**Gallus gallus Sepiapterin reductase (SPR)**

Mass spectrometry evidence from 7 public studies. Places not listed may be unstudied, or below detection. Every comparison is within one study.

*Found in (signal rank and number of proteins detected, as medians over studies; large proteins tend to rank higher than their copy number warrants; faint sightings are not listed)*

liver	rank 500 of 3300 (2 studies, 490 to 510)
brain	rank 1900 of 6300 (1 study)
chondrogenic micromass culture	rank 2400 of 5900 (1 study)
DT40 cells	rank 2000 of 4100 (1 study)
midbrain	rank 3200 of 5800 (1 study)
bursa of Fabricius (Gallus gallus with Reticuloendotheliosis virus)	rank 3500 of 5600 (1 study)